Title: Akkermansia muciniphila Amuc_0704 DUF1015 domain-containing protein

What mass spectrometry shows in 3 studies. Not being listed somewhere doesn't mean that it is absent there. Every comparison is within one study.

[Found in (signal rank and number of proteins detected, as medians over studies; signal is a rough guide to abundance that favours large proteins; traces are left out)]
- cultured cells | rank 480 of 1100 (2 studies, 460 to 490)

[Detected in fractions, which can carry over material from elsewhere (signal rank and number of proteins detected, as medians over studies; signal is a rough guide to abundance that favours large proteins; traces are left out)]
- cultured cells, EV-free supernatant | rank 140 of 1000 (1 study)

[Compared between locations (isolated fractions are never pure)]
- secreted fractions of Akkermansia muciniphila culture medium | extracellular vesicles vs EV-free supernatant | 17-fold lower (n=3)